## Arabidopsis thaliana 3-oxoacyl-[acyl-carrier-protein] synthase II, chloroplastic (KAS2)

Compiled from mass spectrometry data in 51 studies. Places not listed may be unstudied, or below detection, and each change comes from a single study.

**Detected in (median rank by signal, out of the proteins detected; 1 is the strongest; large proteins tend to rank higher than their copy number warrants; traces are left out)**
- seed; #280 of 1400 (3 studies, 280 to 680)
- dry seed; #560 of 2800 (1 study)
- shoot; #1000 of 4400 (5 studies, 620 to 1300)
- rosette; #950 of 3100 (4 studies, 660 to 1100)
- whole plant; #1400 of 4600 (5 studies, 1100 to 4100)
- cell suspension culture; #1500 of 4800 (1 study)
- seedling; #1400 of 4300 (17 studies, middle half 1300 to 1500)
- leaf; #1200 of 2800 (11 studies, middle half 1100 to 1400)
- seedling (Arabidopsis thaliana with Actinacidiphila cocklensis); #1300 of 2400 (1 study)
- root; #2300 of 6600 (5 studies, 500 to 2900)
- seedling (Arabidopsis thaliana with Actinacidiphila bryophytorum); #1400 of 2400 (1 study)
- cultured cells; #2100 of 5100 (2 studies, 1800 to 2500)
- mature pollen; #2300 of 3700 (1 study)

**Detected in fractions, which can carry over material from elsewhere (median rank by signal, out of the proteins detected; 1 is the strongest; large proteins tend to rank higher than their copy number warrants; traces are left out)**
- seed, polysomes; #410 of 5300 (1 study)
- seed, monosomes; #470 of 6300 (1 study)
- cell suspension culture, soluble fraction; #700 of 6000 (1 study)

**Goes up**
- YFP-AFP2 overexpression vs Col-0 wild type [dry seeds of Arabidopsis thaliana]: 1.7x (n=3)
- simultaneous copper and iron deficiency vs control [rosette leaves of hydroponically grown Arabidopsis thaliana Col-0 plants]: 2x (n=4)

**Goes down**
- 48 h vs 26 h after imbibition [seeds of Arabidopsis thaliana Col-0]: 1.9x (n=3)
- 72 h vs 48 h after imbibition [seeds of Arabidopsis thaliana Col-0]: 2.9x (n=3)
- imbibed (48 h) vs after-ripened seeds, monosomal fraction [seeds of Arabidopsis thaliana accession Col-0]: 4.1x (n=3)
- imbibed (48 h) vs after-ripened seeds, monosomal fraction [seeds of Arabidopsis thaliana accession Cvi-0]: 2x (n=3)
- nitrogen starvation vs control with nitrogen, in atg5 knockout [Arabidopsis thaliana plants]: 1.5x (n=4)
- nitrogen starvation vs control with nitrogen, in atg7 knockout [Arabidopsis thaliana plants]: 1.6x (n=4)